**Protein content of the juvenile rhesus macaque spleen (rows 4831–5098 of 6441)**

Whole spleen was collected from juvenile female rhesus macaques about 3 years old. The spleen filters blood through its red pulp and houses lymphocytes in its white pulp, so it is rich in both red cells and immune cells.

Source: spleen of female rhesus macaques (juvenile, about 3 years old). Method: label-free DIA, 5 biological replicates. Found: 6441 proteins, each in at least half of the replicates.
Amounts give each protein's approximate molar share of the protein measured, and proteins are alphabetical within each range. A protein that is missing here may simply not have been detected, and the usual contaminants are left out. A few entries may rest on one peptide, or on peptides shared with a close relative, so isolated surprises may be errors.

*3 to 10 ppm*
• A0A1D5Q108
• A0A1D5Q208
• A0A1D5Q295
• A0A1D5Q2V3
• A0A1D5Q5H6
• A0A1D5Q5X1
• A0A1D5Q7M1
• A0A1D5Q9K2
• A0A1D5QAW8
• A0A1D5QCE9
• A0A1D5QDB1
• A0A1D5QEF1
• A0A1D5QEV2
• A0A1D5QGK1
• A0A1D5QK25
• A0A1D5QPI7
• A0A1D5QQ67
• A0A1D5QRC5
• A0A1D5QSZ8
• A0A1D5QT17
• A0A1D5QUH2
• A0A1D5QWG2
• A0A1D5QWJ8
• A0A1D5QZC0
• A0A1D5R394 – Large ribosomal subunit protein bL27m
• A0A1D5R6V8
• A0A1D5R7T5
• A0A1D5R8S3
• A0A1D5R9A7
• A0A1D5RB29
• A0A1D5RCZ4
• A0A1D5RGJ9
• A0A1D5RHL0
• A0A1D5RJJ7
• A0A1D5RKQ4
• AARS2 – Alanine--tRNA ligase [A0A1D5R8S5]
• ADAM17 – Disintegrin and metalloproteinase domain-containing protein 17 [A0A1D5Q458]
• ADNP – Activity-dependent neuroprotector homeobox protein [F7H2B6]
• AKAP7 – A-kinase anchoring protein 7 [A0A1D5R444]
• AKT2 – non-specific serine/threonine protein kinase [F6QE96]
• ALDH1L1 – 10-formyltetrahydrofolate dehydrogenase [A0A1D5QNH6]
• ALG2 – Alpha-1,3/1,6-mannosyltransferase ALG2 [A0A1D5Q4X5]
• ALG8 – Alpha-1,3-glucosyltransferase [A0A1D5QEP6]
• ANAPC4 – Anaphase-promoting complex subunit 4 [F7EU41]
• ANKLE2 – Ankyrin repeat and LEM domain-containing protein 2 [H9FRR9]
• ARMCX3 – Armadillo repeat-containing X-linked protein 3 [F6RKR8]
• AXL – Tyrosine-protein kinase receptor UFO [A0A1D5Q330]
• B3GALT6 – Hexosyltransferase [F7CX70]
• B3GNT4 – Hexosyltransferase [F7E7L3]
• B4GALT5 – glucosylceramide beta-1,4-galactosyltransferase [F6UWL7]
• BMP2K – non-specific serine/threonine protein kinase [F6U9P8]
• C6 – Complement component C6 [F7HG52]
• CA13 – Carbonic anhydrase [A0A1D5QB60]
• CAMK1 – calcium/calmodulin-dependent protein kinase [F7B069]
• CAPN5 – Calpain-5 [F7EDT3]
• CARD11 – Caspase recruitment domain family member 11 [F7F9N9]
• CBX7 – Chromobox 7 [A0A1D5Q2Y5]
• CCDC43 – Coiled-coil domain-containing protein 43 [F6TL42]
• CCDC47 – PAT complex subunit CCDC47 [F7AHG4]
• CD84 – CD84 molecule [F6QA42]
• CEP41 – Centrosomal protein of 41 kDa [F6YTX6]
• CERT1 – Ceramide transfer protein [F6PRD1]
• CHCHD6 – Coiled-coil-helix-coiled-coil-helix domain containing 6 [A0A1D5Q786]
• CIAO3 – Cytosolic iron-sulfur assembly component 3 [F7HDS4]
• CIB1 – Calcium and integrin-binding protein 1 [G7MVY1]
• CLPB – Mitochondrial disaggregase [F7A045]
• CMC1 – COX assembly mitochondrial protein [A0A1D5R8Q1]
• CMTR1 – Cap-specific mRNA (nucleoside-2'-O-)-methyltransferase 1 [F6VQ68]
• CNOT6L – poly(A)-specific ribonuclease [A0A1D5RAR7]
• CPN2 – Carboxypeptidase N subunit 2 [F7B749]
• CRELD2 – protein disulfide-isomerase [A0A1D5Q6J8]
• CSF1R – Macrophage colony-stimulating factor 1 receptor [H9FQ91]
• CTDP1 – RNA polymerase II subunit A C-terminal domain phosphatase [F7E4V3]
• CYLD – Ubiquitin carboxyl-terminal hydrolase CYLD [F6VMX6]
• DCAF11 – DDB1- and CUL4-associated factor 11 [F7FN14]
• DENND4B – DENN domain containing 4B [F7AMV6]
• DGAT1 – Diacylglycerol O-acyltransferase 1 [H9F5D0]
• DMXL1 – DmX-like protein 1 [F7ACD2]
• DNTTIP1 – Deoxynucleotidyltransferase terminal-interacting protein 1 [F7G203]
• DO – NAD(P)(+)--arginine ADP-ribosyltransferase [B2ZA71]
• DPAGT1 – UDP-N-acetylglucosamine--dolichyl-phosphate N-acetylglucosaminephosphotransferase [F6TXM3]
• DPP8 – dipeptidyl-peptidase IV [F6QBS0]
• DST – Dystonin [F6RAQ1]
• EEFSEC – Selenocysteine-specific elongation factor [H9EQT0]
• EFR3A – Protein EFR3 homolog A [H9FRT5]
• EGK_00211 – Nicotinamide-nucleotide adenylyltransferase [G7MGT7]
• EGK_00246 – UBA domain-containing protein [G7MH17]
• EGK_01679 – Integrator complex subunit 7 [G7MEM2]
• EGK_02846 – Ig-like domain-containing protein [G7N3D3]
• EGK_08042 – Myb-binding protein 1A [G7NHX2]
• EGK_11058 – NADP-retinol dehydrogenase [G7NN76]
• EGK_11359 – E3 ubiquitin-protein ligase [F7G2R1]
• EGK_11687 – Elongator complex protein 6 [G7MIR6]
• EGK_11716 – FYVE and coiled-coil domain-containing protein 1 [G7MIU3]
• EGK_12364 – Transducin beta-like protein 3 [G7NQU1]
• EGK_12469 – Chitobiosyldiphosphodolichol beta-mannosyltransferase [G7NPK6]
• EGK_12934 – U3 small nucleolar RNA-associated protein 4 homolog [G7NQL6]
• EGK_13498 – Cytochrome P450 3A [G7MNS0]
• EGK_15403 – Golgi-associated PDZ and coiled-coil motif-containing protein [G7MQM8]
• EGK_16541 – Neurolysin, mitochondrial [G7MU69]
• EGK_16756 – 3'-5' RNA helicase YTHDC2 [G7MVJ8]
• EGK_20901 – E3 ubiquitin-protein ligase XIAP [G7NRC4]
• EGK_21540 – Peptidase M60 domain-containing protein [G8F1Z0]
• EIF4G3 – Eukaryotic translation initiation factor 4 gamma 3 [A0A1D5QXU0]
• ENPP4 – Bis(5'-adenosyl)-triphosphatase ENPP4 [F7GTS7]
• ERC1 – ELKS/RAB6-interacting/CAST family member 1 [A0A1D5QGS9]
• ERCC2 – General transcription and DNA repair factor IIH helicase subunit XPD [A0A1D5QFH3]
• EXD2 – Exonuclease 3'-5' domain-containing protein 2 [I0FT23]
• F12 – Coagulation factor XII [F7FY72]
• F5 – Coagulation factor V [A0A1D5QJP4]
• F6TLR3
• F6UMF0
• F6W7U4 – Retinol binding protein 7
• F6WI08
• F6ZDR2
• F7CVA5
• F7FPV8 – Kringle domain-containing protein
• F7GAK4
• F7GKC7
• FAM120B – Constitutive coactivator of peroxisome proliferator-activated receptor gamma [A0A1D5QFK4]
• FBXO6 – F-box protein 6 [F7GZS6]
• FCER1G – High affinity immunoglobulin epsilon receptor subunit gamma [F6SD41]
• FCHSD2 – F-BAR and double SH3 domains protein 2 [A0A1D5R7G1]
• FECH – Ferrochelatase [A0A1D5R8B8]
• FRMD8 – FERM domain-containing protein 8 [A0A1D5QDW9]
• FTSJ3 – pre-rRNA processing protein FTSJ3 [F7DBK9]
• FXR2 – FMR1 autosomal homolog 2 [F6ZDG6]
• GID8 – GID complex subunit 8 homolog [F6U494]
• GOLGA4 – Golgin A4 [A0A1D5QQ69]
• GOLGB1 – Golgin subfamily B member 1 [H9FT64]
• GOLPH3 – Golgi phosphoprotein 3 [H9EPH9]
• GPALPP1 – GPALPP motifs-containing protein 1 [F6TXN0]
• GSKIP – GSK3B interacting protein [F7FES1]
• GTF2H1 – General transcription factor IIH subunit 1 [H9FTI4]
• GTF2H2 – General transcription factor IIH subunit [A0A1D5R2W9]
• GTF3C1 – Ral transcription factor IIIC subunit 1 [F7HDU1]
• GZMM – Granzyme M [A0A1D5QNS9]
• HGFAC – Hepatocyte growth factor activator serine protease [F7DH19]
• HMGCS1 – Hydroxymethylglutaryl-CoA synthase [F7HQ90]
• HPS6 – Hermansky-Pudlak syndrome 6 protein homolog [F7HF55]
• HPSE – Heparanase [F6XCE6]
• I2CVM6
• ICMT – Protein-S-isoprenylcysteine O-methyltransferase [F7H607]
• IKBKB – Inhibitor of nuclear factor kappa B kinase subunit beta [F6SHB2]
• INTS13 – Cell cycle regulator Mat89Bb homolog [H9FX01]
• ITGB7 – Integrin beta [F7BW06]
• ITPK1 – Inositol-tetrakisphosphate 1-kinase [F6R3G1]
• KDM2A – [histone H3]-dimethyl-L-lysine(36) demethylase [A0A1D5QK19]
• KDM3B – Lysine-specific demethylase [I0FSK5]
• KHNYN – KH and NYN domain containing [F6YMB3]
• KTI12 – Protein KTI12 homolog [F7F0W7]
• LIG3 – DNA ligase [F6S760]
• LOC106996453 – Aldo-keto reductase family 1 member B10 [A0A1D5RE89]
• LOC719262 – DNA polymerase [A0A1D5R2G0]
• LSG1 – Large subunit GTPase 1 homolog [F7G8G0]
• MAD2L1BP – MAD2L1 binding protein [A0A1D5RHS7]
• MAIP1 – Matrix AAA peptidase interacting protein 1 [G7N8L6]
• MARCHF5 – E3 ubiquitin-protein ligase MARCHF5 [F6QQS0]
• MDK – Midkine [H9FUJ0]
• MGAT1 – Alpha-1,3-mannosyl-glycoprotein 2-beta-N-acetylglucosaminyltransferase [G7MUK4]
• MIPEP – Mitochondrial intermediate peptidase [A0A1D5R1X3]
• MORC2 – MORC family CW-type zinc finger 2 [F6TKT8]
• MRPL28 – Large ribosomal subunit protein bL28m [H9EWV3]
• MRPS31 – Small ribosomal subunit protein mS31 [F7FX49]
• MRPS35 – 28S ribosomal protein S35, mitochondrial isoform 1 [F7DXV5]
• MRPS9 – Small ribosomal subunit protein uS9m [F7CGI1]
• MTCH2 – Mitochondrial carrier homolog 2 [A0A1D5RG12]
• MTMR1 – phosphatidylinositol-3,5-bisphosphate 3-phosphatase [A0A1D5QA88]
• MTSS1 – MTSS I-BAR domain containing 1 [A0A1D5QC61]
• MTSS2 – MTSS I-BAR domain containing 2 [A0A1D5QYL3]
• MYCBP2 – RCR-type E3 ubiquitin transferase [A0A1D5R2D2]
• MZT2B – Mitotic spindle organizing protein 2B [F7FMB4]
• NAA20 – N-alpha-acetyltransferase 20 [G7N327]
• NDE1 – NudE neurodevelopment protein 1 [A0A1D5QYH8]
• NIP7 – 60S ribosome subunit biogenesis protein NIP7 homolog [H9FVH2]
• NIPBL – Nipped-B protein [F6XIX1]
• NOSIP – Nitric oxide synthase-interacting protein [A0A1D5RG47]
• PARN – Poly(A)-specific ribonuclease PARN [A0A1D5RIF1]
• PCM1 – Pericentriolar material 1 [F6S5H4]
• PES1 – Pescadillo homolog [F6WSE9]
• PHF1 – PHD finger protein 1 [A0A1D5R364]
• PHF23 – PHD finger protein 23 [F7D0J7]
• PHKB – Phosphorylase b kinase regulatory subunit [F6RC36]
• PHYKPL – 5-phosphohydroxy-L-lysine phospho-lyase [F6XR52]
• PLCL2 – Phosphoinositide phospholipase C [F7GVF8]
• PLXDC2 – Plexin domain containing 2 [F6SH47]
• POGLUT1 – Protein O-glucosyltransferase 1 [F7GYD9]
• PPIL2 – RING-type E3 ubiquitin-protein ligase PPIL2 [H9EV19]
• PPP4R2 – Protein phosphatase 4 regulatory subunit 2 [A0A1D5Q6P1]
• PPP6R2 – Protein phosphatase 6 regulatory subunit 2 [A0A1D5QL01]
• PRAM1 – PML-RARA-regulated adapter molecule 1 [F7AAW6]
• PRPF18 – Pre-mRNA-splicing factor 18 [F6WVW4]
• PSME4 – Proteasome activator subunit 4 [A0A1D5QFR6]
• PTPN2 – Tyrosine-protein phosphatase non-receptor type [H9EUC7]
• PTPRH – Receptor-type tyrosine-protein phosphatase H [F7H5U2]
• RAB12 – Ras-related protein Rab-12 [I0FPU8]
• RAB34 – Ras-related protein Rab-34 [F7F6Z6]
• RABEPK – Rab9 effector protein with kelch motifs [F6U1D0]
• RABGAP1 – Rab GTPase-activating protein 1 [G7NFU3]
• RBKS – Ribokinase [F7BAI3]
• RBM33 – RNA-binding protein 33 [F7E9S1]
• RCL1 – RNA 3'-terminal phosphate cyclase-like protein [F7HHJ5]
• RCOR1 – REST corepressor 1 [A0A1D5R618]
• RETREG2 – Reticulophagy regulator family member 2 [F6RA11]
• RFC5 – Replication factor C subunit 5 [F6QMV0]
• RFX1 – Regulatory factor X1 [F6Y5S3]
• RGS14 – Regulator of G protein signaling 14 [F7G1B1]
• RHOH – Rho-related GTP-binding protein RhoH [F6SHJ2]
• RMC1 – Regulator of MON1-CCZ1 complex [F7E5Z1]
• RNASE4 – Ribonuclease 4 [F7FYP1]
• RNF214 – RING finger protein 214 [G7NCA4]
• ROBO1 – Roundabout guidance receptor 1 [F7C6B3]
• RPL26L1 – 60S ribosomal protein L26-like 1 [F6V6Z8]
• RPP30 – Ribonuclease P protein subunit p30 [F7H469]
• SAAL1 – Protein SAAL1 [F7CLV8]
• SCAF11 – SR-related CTD associated factor 11 [F7HT89]
• SEC24B – SEC24 homolog B, COPII coat complex component [A0A1D5QK29]
• SELL – L-selectin [F6VQ43]
• SERPINF1 – Serpin family F member 1 [F6ZGR2]
• SHANK3 – SH3 and multiple ankyrin repeat domains protein 3 [H9F097]
• SHARPIN – Sharpin [F6X2J2]
• SHOC2 – Leucine-rich repeat protein SHOC-2 [F7HGG4]
• SIGLEC10 – Sialic acid binding Ig like lectin 11 [A0A1D5QY24]
• SLAMF1 – Signaling lymphocytic activation molecule [F7AH77]
• SLAMF6 – SLAM family member 6 [F6WL52]
• SLC11A1 – protein-serine/threonine phosphatase [F7DV44]
• SLC43A1 – Solute carrier family 43 member 1 [F7GD02]
• SLMAP – Sarcolemmal membrane-associated protein [A0A1D5QJW0]
• SMC6 – Structural maintenance of chromosomes protein 6 [A0A1D5Q104]
• SMG8 – Nonsense-mediated mRNA decay factor SMG8 [F7HS41]
• SMPD1 – Sphingomyelin phosphodiesterase [F7C9N4]
• SORL1 – Sortilin-related receptor [A0A1D5R0E5]
• SOWAHD – Sosondowah ankyrin repeat domain family member D [F7BN61]
• SPARC – SPARC [G7MVP0]
• SRCAP – Snf2 related CREBBP activator protein [A0A1D5QIJ6]
• SSNA1 – SS nuclear autoantigen 1 [F7G3I8]
• STAB1 – Stabilin-1 [F7H956]
• STK38L – non-specific serine/threonine protein kinase [F7E684]
• STK39 – non-specific serine/threonine protein kinase [A0A1D5QYW9]
• STXBP2 – Syntaxin binding protein 2 [A0A1D5R1L5]
• SUGP2 – SURP and G-patch domain containing 2 [F6ZC61]
• SUMF2 – Sulfatase modifying factor 2 [A0A1D5Q203]
• SURF1 – SURF1-like protein [F6ZCK1]
• TAF1 – TATA-box binding protein associated factor 1 [A0A1D5QLQ1]
• TAPT1 – Transmembrane anterior posterior transformation 1 [F7GLW1]
• TBC1D22A – TBC1 domain family member 22A [A0A1D5QKI7]
• THOC2 – THO complex subunit 2 [F6RSZ2]
• TIMM10B – Mitochondrial import inner membrane translocase subunit [F7C8X4]
• TMBIM1 – Transmembrane BAX inhibitor motif containing 1 [A0A1D5RCS1]
• TPD52L1 – TPD52 like 1 [G7MQK9]
• TRAPPC8 – Trafficking protein particle complex subunit 8 [F7DHT0]
• TRIP13 – Pachytene checkpoint protein 2 homolog [F7G4N1]
• TRIP4 – Activating signal cointegrator 1 [F6YS99]
• TRMT1 – tRNA (guanine(26)-N(2))-dimethyltransferase [F6RHR7]
• TRPV2 – Transient receptor potential cation channel subfamily V member 2 [F6T5E0]
• TSC22D2 – TSC22 domain family member 2 [G7MJI6]
• TSPYL5 – Testis-specific Y-encoded-like protein 5 [H9G137]
• TUBA8 – Tubulin alpha chain [F6SAA0]
• UBP1 – Upstream-binding protein 1 [F7CJ26]
• VPS13A – Vacuolar protein sorting 13 homolog A [F7AQS2]
• WDR45 – WD repeat domain phosphoinositide-interacting protein 4 [F7BK31]
• WDR55 – WD repeat-containing protein 55 [H9F792]
• WDR74 – WD repeat-containing protein 74 [G7NCR9]
• XRCC1 – X-ray repair cross complementing 1 [A0A1D5R1H0]
• YIPF5 – Protein YIPF [F7HEG6]
• ZC3H7B – Zinc finger CCCH-type containing 7B [F7C3P6]
• ZNF384 – Zinc finger protein 384 [A0A1D5Q2A7]
• ZNF598 – RING-type E3 ubiquitin transferase [F7GJ13]